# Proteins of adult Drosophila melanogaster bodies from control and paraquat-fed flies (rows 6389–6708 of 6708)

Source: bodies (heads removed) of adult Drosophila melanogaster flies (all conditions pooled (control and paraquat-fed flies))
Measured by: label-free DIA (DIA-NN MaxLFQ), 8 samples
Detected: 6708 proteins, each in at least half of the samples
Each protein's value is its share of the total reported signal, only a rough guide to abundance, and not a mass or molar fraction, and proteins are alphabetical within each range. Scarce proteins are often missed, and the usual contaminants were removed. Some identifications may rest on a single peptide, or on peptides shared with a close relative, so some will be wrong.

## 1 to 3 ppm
141233_at LD47264p [Q9W448]
38D.19 Uncharacterized protein [Q9VIL6]
A16 LD10135p [Q9VK43]
AAF46535 GH05177p [Q9W302]
acs Proton-coupled amino acid transporter-like protein acs [Q9W056]
alpha4GT2 Alpha-1,4-N-acetylglucosaminyltransferase [Q9VBL5]
angel Protein angel [Q24239]
anon-WO0118547.93 Palmitoyltransferase [Q7K3T4]
Arl4 ADP ribosylation factor-like 4, isoform B [H9XVM3]
Arpc3B Actin-related protein 2/3 complex subunit 3 [Q9VX82]
Atg14 Autophagy-related 14 [Q9VAP6]
Atg18b Autophagy-related 18b, isoform A [Q9VIE1]
Atg4b Cysteine protease [Q9VF80]
Bap170 Brahma associated protein 170kD [A1Z6M0]
bbx Bobby sox [O61348]
BCAS2 Pre-mRNA-splicing factor SPF27 [Q9VAY6]
BcDNA:RH51268 RE58036p [Q9VW17]
be Ben, isoform C [Q9VXZ3]
BicDR Bicaudal D-related protein homolog [Q8SWR2]
bigmax Bigmax [Q9VB47]
botv Exostosin-3 [Q9XZ08]
bs Serum response factor homolog [Q24535]
bs16c10.y1 AT24795p [Q9I7P2]
cDIP Common Dpr-interacting protein [Q9VDD5]
Cdk1 Cyclin-dependent kinase 1 [P23572]
CG10020 Uncharacterized protein, isoform E [M9PC26]
CG10628 GTP-binding protein 10 homolog [Q9I7M2]
CG11141 WD repeat-containing protein CG11141 [Q6NLL1]
CG11578 Uncharacterized protein, isoform A [Q9V4B6]
CG13844 Elongation of very long chain fatty acids protein [Q9VCY5]
CG15512 Uncharacterized protein, isoform A [Q9VAE7]
CG15612 Uncharacterized protein, isoform B [A1ZAQ3]
CG15644 E3 SUMO-protein ligase NSE2 [Q9VXT4]
CG17465 LD18032p [Q9VIK7]
CG18429 GH19985p [Q9W337]
CG1961 apyrase [Q9VZ32]
CG31957 Probable RNA-binding protein EIF1AD [Q8IQ13]
CG3634 Protein ST7 homolog [Q9VPB1]
CG42673 Capon-like protein [Q8SXX4]
CG5566 Uncharacterized protein, isoform C [A0A0B4LI09]
CG6729 Nonsense-mediated mRNA decay factor SMG8 [Q9VKQ6]
CG8188 Ubiquitin-conjugating enzyme E2 S [Q9VX25]
cg9346 U2 snRNP-associated SURP motif-containing protein [Q9W2N6]
Chsy Hexosyltransferase [Q7KUZ9]
Cht5 Chitinase 5 [Q9VFR3]
cnn Centrosomin [P54623]
conu Rho GTPase-activating protein conundrum [Q8T0G4]
CSN1a COP9 signalosome subunit 1a [Q9VJR9]
CT15971 Uncharacterized protein, isoform D [M9PHT8]
CT29612 CHK domain-containing protein [Q9VBS4]
Ctu1 Cytoplasmic tRNA 2-thiolation protein 1 [Q7JWW5]
Cwc25 Cwc25 [Q9VQF5]
CYC4 RING-type E3 ubiquitin transferase [Q7K231]
D19A D19A [Q9VRV5]
Dbp73D Probable ATP-dependent RNA helicase Dbp73D [P26802]
Debcl BG1 [Q9V9C8]
Df31 Anon1A4 [O16043]
Dhit Double hit, isoform B [Q8T017]
Dlip1 Dorsal interacting protein 1, isoform B [M9PGR0]
Dlip2 Dorsal interacting protein 2 [Q9VN42]
DMAP1 DNA methyltransferase 1-associated protein 1 [Q7K3D8]
Dmel\CG10508 Uncharacterized protein, isoform K [M9PFU5]
Dmel\CG10543 Uncharacterized protein, isoform G [A0A6M3Q7L9]
Dmel\CG10979 LD10772p [Q9VNI5]
Dmel\CG11030 FI04466p [Q9VMM7]
Dmel\CG11251 IP10719p [Q9VU50]
Dmel\CG1137 Dynein regulatory complex protein 10 [Q9VI32]
Dmel\CG11562 GEO07775p1 [Q9VPN3]
Dmel\CG11726 IP09423p [Q9VTH9]
Dmel\CG11882 FI15955p1 [Q9VAN8]
Dmel\CG12075 LP09875p [Q9W3B8]
Dmel\CG12362 RBR-type E3 ubiquitin transferase [Q9VT94]
Dmel\CG13133 IP07647p [Q9VL41]
Dmel\CG13186 AT11581p [Q7JWU2]
Dmel\CG13252 VWFC domain-containing protein [Q9VPC4]
Dmel\CG13539 AT07608p [Q9W1T5]
Dmel\CG13671 GH24192p [Q9VSG9]
Dmel\CG13733 Uncharacterized protein [Q9VVH6]
Dmel\CG14253 RE68347p [Q8SYC5]
Dmel\CG14314 AT04491p [Q9VEB7]
Dmel\CG14881 Uncharacterized protein, isoform A [Q9VEV6]
Dmel\CG15080 Mucin-5AC [A1ZBD8]
Dmel\CG1537 GH02938p [Q9VZ38]
Dmel\CG15483 Uncharacterized protein [Q9VK55]
Dmel\CG15506 Uncharacterized protein [Q8IMK6]
Dmel\CG15546 IP11112p [Q9VA30]
Dmel\CG1571 FI19907p1 [Q9W3L0]
Dmel\CG15784 IP13321p [Q9W4C1]
Dmel\CG1620 Uncharacterized protein, isoform A [A1Z6Z7]
Dmel\CG1698 Transporter [Q7K330]
Dmel\CG17233 Uncharacterized protein, isoform C [Q9VWA0]
Dmel\CG17350 IP12334p [Q9VIX8]
Dmel\CG17636 Uncharacterized protein, isoform C [M9NFP5]
Dmel\CG17712 BcDNA.GH03377 [Q9Y153]
Dmel\CG17834 FI04485p [Q9VLJ4]
Dmel\CG17982 FI06457p [Q9W3J6]
Dmel\CG18094 RT08607p [Q9VIV5]
Dmel\CG1924 Calreticulin [Q9I7S9]
Dmel\CG2186 Uncharacterized protein, isoform C [A0A6H2EEJ8]
Dmel\CG2854 EG:BACH48C10.2 protein [Q9W4Z5]
Dmel\CG3104 GH07239p [Q9VQI1]
Dmel\CG31809 Uncharacterized protein, isoform B [Q8INZ8]
Dmel\CG32109 RE60105p [Q9VU04]
Dmel\CG32176 Uncharacterized protein [Q9VVG9]
Dmel\CG32536 LD05272p [Q9VWJ3]
Dmel\CG32544 Uncharacterized protein, isoform A [Q8IQX3]
Dmel\CG34148 Uncharacterized protein, isoform B [A4V381]
Dmel\CG3520 FI21439p1 [Q9W1Q5]
Dmel\CG42361 Uncharacterized protein [Q9W136]
Dmel\CG4291 FI17537p1 [Q9VPU4]
Dmel\CG44006 F-box domain-containing protein [M9PFU4]
Dmel\CG4631 MIP03871p [Q9VJK1]
Dmel\CG46434 Uncharacterized protein, isoform A [A0A6M3Q7V9]
Dmel\CG4887 FI21118p1 [Q9VPY4]
Dmel\CG5421 Uncharacterized protein, isoform A [Q9VK83]
Dmel\CG5849 Aminopeptidase [Q9VD87]
Dmel\CG6295 RE23868p [Q9VB93]
Dmel\CG6511 IP13783p [Q9VSP0]
Dmel\CG6674 Protein TSSC4 [Q9VT74]
Dmel\CG6700 Uncharacterized protein, isoform A [Q9VKP5]
Dmel\CG6833 RNA exonuclease 4 [Q9VUC3]
Dmel\CG7029 Uncharacterized protein, isoform A [Q86B80]
Dmel\CG7139 Smr domain-containing protein [Q9XZ11]
Dmel\CG7542 AT07769p [Q8T4A8]
Dmel\CG7706 FHA domain-containing protein [E2QCZ5]
Dmel\CG8252 Uncharacterized protein [A1Z7K3]
Dmel\CG8312 FI05246p [Q9VHA6]
Dmel\CG8407 Dynein light chain [A1Z8T9]
Dmel\CG8539 FI17864p1 [Q9VS80]
Dmel\CG8925 Uncharacterized protein, isoform A [Q9VEY1]
Dmel\CG9316 F-box domain-containing protein [Q9VIK3]
Dmel\CG9449 Uncharacterized protein, isoform F [B7Z080]
Dmel\CG9915 Uncharacterized protein, isoform B [A8JV07]
Dmel\CG9945 DDB1- and CUL4-associated factor 11 homolog [Q7JYQ4]
dmIP6K Kinase [Q9W2E9]
DNAlig4 DNA ligase 4 [Q9VYA5]
dos Protein daughter of sevenless [Q9VZZ9]
Drak Death-associated protein kinase related [Q0KHT7]
dRNF34 Uncharacterized protein, isoform A [A1Z971]
DSCR3 Vacuolar protein sorting-associated protein 26C [Q9VPC3]
Dus4 LD05576p [Q9VJ06]
Dyro Dpt-YFP repressor by overexpression, isoform D [M9PC68]
ear ENL/AF9-related, isoform B [A0A0B4KG69]
EG:103E12.3 Glycosyltransferase family 92 protein [M9PGK1]
EG:125H10.1 SD17974p [O76874]
Eip93F Ecdysone-induced protein 93F, isoform C [A0A0B4KHV1]
Ell RNA polymerase II elongation factor Ell [Q9VW51]
EMSY BRCA2-interacting transcriptional repressor EMSY [Q9VQ58]
fs(1)K10 DNA-binding protein K10 [P13468]
Fsn F-box/SPRY domain-containing protein 1 [Q9V6L9]
Fur2 Furin-like protease 2 [P30432]
GABA-B-R1 IP03705p [Q9V3Q9]
galla-2 MIP18 family protein galla-2 [Q9VTC4]
gbb Protein 60A [P27091]
Girdin Girdin, isoform A [Q9VZT7]
glu Structural maintenance of chromosomes protein [Q9V3A7]
GNBP1 Gram-negative bacteria-binding protein 1 [Q9NHB0]
Golgin104 Golgin 104 [Q9VV40]
Gorab RAB6-interacting golgin [Q8IQQ4]
GPHR Golgi pH regulator [Q3ZAN1]
Gpkow FI23980p1 [Q9VES0]
hang Zinc finger protein hangover [Q9VXG1]
Hel89B Helicase 89B, isoform B [Q9VF02]
hoe2 Hoepel2 [Q9VR48]
HPS4 Hermansky-Pudlak syndrome 4, isoform A [A1ZAX8]
InR Insulin-like receptor [P09208]
IntS14 Integrator complex subunit 14 [Q9VPY0]
Ip259 Ribosome biogenesis protein NSA2 homolog [O76994]
Jon25Bi Jonah 25Bi [Q9VMX7]
KCNQ KCNQ potassium channel, isoform F [A1Z856]
Kdm2 JmjC domain-containing histone demethylation protein 1 [Q9VHH9]
Kdm4B Probable lysine-specific demethylase 4B [Q9V6L0]
kibra Protein kibra [Q9VFG8]
kto Mediator of RNA polymerase II transcription subunit 12 [Q9VW47]
kz Probable ATP-dependent RNA helicase kurz [O46072]
l(2)k05911 Lethal (2) k05911 [Q9VK10]
l(3)04053 Lethal (3) 04053 [Q9VNR6]
Lcp65Ab1/Lcp65Ab2 Larval cuticle protein 65Ab1 [C0HL62]
LD05530 Uncharacterized protein, isoform B [B7Z0N0]
lgs Protein BCL9 homolog [Q961D9]
Lkb1 Non-specific serine/threonine protein kinase [Q8T9L5]
mag Lipase [Q9VPE9]
magu FI05255p [Q0E9E0]
mamo Maternal gene required for meiosis, isoform H [Q9VY72]
Mat89Ba Nucleolar protein 6 [Q8IH00]
Mayo Mayo [Q8SZ78]
MED1 Mediator of RNA polymerase II transcription subunit 1 [Q9VP05]
MED7 Mediator of RNA polymerase II transcription subunit 7 [Q9GYV9]
meep Meep [Q8SXQ8]
Mfap1 Microfibrillar-associated protein 1 [Q9W062]
mGluR Metabotropic glutamate receptor [P91685]
Mitf MIP04163p [C3KGP2]
Mkrn1 RING-type E3 ubiquitin transferase [Q9VP20]
mrn General transcription factor IIH subunit 4 [Q9VUR1]
msl-1 Protein male-specific lethal-1 [P50535]
Mt2 Methyltransferase 2, isoform C [Q9VKB3]
mtg Mind the gap, isoform E [A0A0C4DHF5]
Myb Myb protein [P04197]
Mys45A Protein SDA1 homolog [Q7KKH3]
Naa80 N-alpha-acetyltransferase 80 [Q59DX8]
nAChRalpha7 Nicotinic acetylcholine receptor alpha7, isoform E [E1JJR2]
nAChRbeta1 Acetylcholine receptor subunit beta-like 1 [P04755]
nesd Protein nessun dorma [Q9VIP0]
NKAIN Sodium/potassium-transporting ATPase subunit beta-1-interacting protein [A6MHQ4]
Nkap NF-kappa-B-activating protein [Q9VB74]
Not11 CCR4-NOT transcription complex subunit 11 [Q8MLP8]
Nsun5 28S rRNA (cytosine-C(5))-methyltransferase [Q9VDZ4]
O-fut2 GDP-fucose protein O-fucosyltransferase 2 [Q9W589]
Oatp30B Organic anion transporting polypeptide 30B, isoform A [Q9VLB3]
Oda Ornithine decarboxylase antizyme [P54361]
Odc1 Ornithine decarboxylase 1 [P40807]
otk2 Off-track2 [Q7JXW8]
Parp Poly [ADP-ribose] polymerase [P35875]
PDZ-GEF Dizzy isoform AII [Q9VMF3]
PEK Eukaryotic translation initiation factor 2-alpha kinase [Q9NIV1]
pgant12 Putative inactive polypeptide N-acetylgalactosaminyltransferase 12 [Q8IA44]
Pgant8 Polypeptide N-acetylgalactosaminyltransferase 8 [Q9VUT6]
PGRP-SD Peptidoglycan-recognition protein SD [Q9VS97]
pippin RH09188p [Q8MLQ7]
pps Protein partner of snf, isoform B [A0A0B4K6G3]
PPYR1 AT19571p [Q9VXX1]
prd Segmentation protein paired [P06601]
Prp16 RNA helicase [Q9VY54]
Ptp52F Protein-tyrosine-phosphatase [A1ZAB3]
px Plexus, isoform A [Q9W244]
Q9VHT6_DROME Uncharacterized protein, isoform A [Q9VHT6]
Raf Raf homolog serine/threonine-protein kinase Raf [P11346]
REPTOR Protein CREBRF homolog [Q9VC61]
retn Protein dead ringer [Q24573]
Rlb1 Rlb1 [Q27411]
RpL40 Ubiquitin-ribosomal protein eL40 fusion protein [P18101]
RSG7 LP21163p [Q9VXA3]
scaf6 LD21442p [Q59E33]
scat Vacuolar protein sorting-associated protein 54 [Q9VLC0]
Sce E3 ubiquitin-protein ligase RING1 [Q9VB08]
Sclp FI16115p1 [H0RNK3]
scny Ubiquitin carboxyl-terminal hydrolase 36 [Q9VRP5]
scyl Protein scylla [Q9VTH4]
sev Protein sevenless [P13368]
Sgsh N-sulfoglucosamine sulfohydrolase [Q9VE24]
Shab Potassium voltage-gated channel protein Shab [P17970]
sip2 LD08056p [Q7KTL5]
SkpF LP10147p [Q9W1Q0]
slmo Protein slowmo [Q9V3U9]
SMSr Ceramide phosphoethanolamine synthase [Q9VS60]
Smurf E3 ubiquitin-protein ligase Smurf1 [Q9V853]
Snmp2 Sensory neuron membrane protein 2 [E1JI63]
Snx16 SD19533p [Q7JR96]
spel1 DNA mismatch repair protein spellchecker 1 [P43248]
SPH211 Uncharacterized protein, isoform B [Q9VWG7]
SPH97 Peptidase S1 domain-containing protein [Q9VZI5]
spn-F Protein spindle-F [Q9V9Y9]
ssh Protein phosphatase Slingshot [Q6NN85]
stumps Stumps, isoform E [Q9VFI0]
Su(var)2-HP2 Su(Var)2-HP2, isoform A [A1Z9S6]
Sur-8 Leucine-rich repeat protein soc-2 homolog [Q9VEK6]
SuUR Protein suppressor of underreplication [Q9VTE2]
svp Steroid receptor seven-up, isoform A [P16376]
Taf8 Transcription initiation factor TFIID subunit 8 [Q9VWY6]
Teh3 RT03134p [Q9VZG8]
tgo Aryl hydrocarbon receptor nuclear translocator homolog [O15945]
thetaTry Trypsin theta [P42278]
tipE Protein tipE [P48613]
Tmep IP17403p [A1A714]
Tpc2 AT11877p [Q9W0Y9]
Tre1 Protein trapped in endoderm-1 [Q9NDM2]
trp Transient receptor potential protein [P19334]
UBL3 LD03728p [Q9VXN1]
unc-13 Unc-13, isoform E [H9XVP2]
upSET UpSET, isoform A [Q9VUB5]
Usp12-46 Ubiquitin carboxyl-terminal hydrolase 12/46 homolog [Q9VCT9]
vir Protein virilizer [Q9W1R5]
Vti1b FI17308p1 [B7Z0M0]
vvl POU domain protein CF1A [P16241]
wde BcDNA.LD26050 [Q7KMH9]
wtrw HL04706p [Q9VHY7]
Yeti Bucentaur [Q8SXI2]
Ythdc1 YTH domain-containing protein 1 [Q9VZQ1]
zf30C LD23102p [Q9VL91]
Zfrp8 Zinc finger protein RP-8, isoform A [Q9W1A3]
Zip71B IP18018p [A4IJ72]

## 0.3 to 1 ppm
app Palmitoyltransferase app [A2VEY9]
betaNACtes4 Transcription factor BTF3 [Q9VY34]
BG:DS00365.1 Aminopeptidase [Q9VJN2]
Brd8 Bromodomain containing 8 [Q9VAM5]
CG10681 KxDL motif-containing protein CG10681 [Q9VTY4]
CG13812 Uncharacterized protein, isoform C [Q9VW85]
cg3225 RNA helicase [Q9VR29]
CG6179 Nitric oxide synthase-interacting protein homolog [Q9VWV8]
CG6621 Tetratricopeptide repeat protein 14 homolog [Q9VGU5]
CHES-1-like Checkpoint suppressor 1-like, isoform A [Q9W3Q5]
ckn Caskin, isoform B [Q7JQG5]
cv Crossveinless [Q9W494]
cv-c Crossveinless c, isoform C [A8JR05]
Dmel\CG14408 LD13933p1 [Q8IR46]
Dmel\CG15747 FI21110p1 [Q9VYE3]
Dmel\CG17698 calcium/calmodulin-dependent protein kinase [A4V2C3]
Dmel\CG1965 LD29489p [Q9VI54]
Dmel\CG9646 FI21220p1 [A1ZAP1]
egg Histone-lysine N-methyltransferase eggless [Q32KD2]
foxo Forkhead box protein O [Q95V55]
Gtf3c3 LD44919p [Q7JVW5]
kuz Kuzbanian, isoform A [Q9VJW9]
lbk Lambik [A1ZAB1]
Mcm6 DNA replication licensing factor Mcm6 [Q9V461]
mei-218 FI21203p1 [Q0KHR4]
Mob3 MOB kinase activator-like 3 [Q9VL13]
morgue E2 ubiquitin-conjugating enzyme [Q9Y165]
MtnB Metallothionein-2 [P11956]
nej Histone acetyltransferase [M9MS40]
Pcf11 Pre-mRNA cleavage complex 2 protein Pcf11 [A1Z9W4]
Pex13 Peroxin-13 [Q7JRD4]
PIG-Z GPI mannosyltransferase 4 [Q8MT80]
Samuel SAM-motif ubiquitously expressed punctatedly localized protein, isoform A [Q9VKL0]
Slc45-1 LP09277p [Q9VSV1]
SMC2 Structural maintenance of chromosomes protein [Q7KK96]
tou Toutatis, isoform E [A8DYA3]
trus Toys are us [Q9VG62]
TU37B1 LD29741p [Q9VJ08]
z Regulatory protein zeste [P09956]